== rsmI (Ribosomal RNA small subunit methyltransferase I) in Bacillus subtilis ==

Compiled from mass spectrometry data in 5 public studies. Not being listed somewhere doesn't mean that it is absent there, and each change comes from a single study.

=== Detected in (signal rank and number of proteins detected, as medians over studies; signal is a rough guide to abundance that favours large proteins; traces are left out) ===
* cultured cells	no. 940 of 1700 (3 studies, 910 to 960)
* spores	no. 1100 of 1800 (1 study)
* pellicle biofilm	no. 1500 of 2500 (1 study)

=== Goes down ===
* 3% ethanol (60 min) vs untreated [Bacillus subtilis PY79 wild-type cells]: 1.5× (n=3)